Hyaluronan/mRNA-binding protein domain-containing protein (LOC100805110) in Glycine max [I1KJK0]

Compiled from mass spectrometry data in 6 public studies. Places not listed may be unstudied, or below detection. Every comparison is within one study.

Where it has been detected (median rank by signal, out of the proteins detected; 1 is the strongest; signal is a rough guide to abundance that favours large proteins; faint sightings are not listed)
  radicle [no. 560 of 3100 (1 study)]
  tempeh (microbial community with Glycine max) [no. 370 of 1100 (1 study)]
  leaf [no. 2000 of 7200 (1 study)]
  alternative protein food [no. 1600 of 4300 (1 study)]
  root [no. 2400 of 5500 (1 study)]
  seed [no. 2400 of 3500 (1 study)]

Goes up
  flooding (2 days) vs non-flooded, in mutant line — roots including hypocotyl of 4-day-old soybean seedlings, flooding-tolerant mutant line — 1.9-fold (n=3)